# Danio rerio Signal peptidase complex subunit 3 (spcs3)

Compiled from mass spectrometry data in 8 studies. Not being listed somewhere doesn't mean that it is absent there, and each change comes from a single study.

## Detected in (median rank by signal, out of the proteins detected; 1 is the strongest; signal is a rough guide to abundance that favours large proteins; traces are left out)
- liver; rank 300 of 5200 (1 study)
- PAC2 cells; rank 570 of 6400 (1 study)
- larval trunk; rank 1400 of 5700 (1 study)
- embryo; rank 970 of 2700 (2 studies, 650 to 1300)
- endothelial cells; rank 970 of 2000 (1 study)
- atrium; rank 1800 of 5300 (1 study)
- ventricle; rank 2100 of 5000 (1 study)
- sperm; rank 2400 of 4700 (1 study)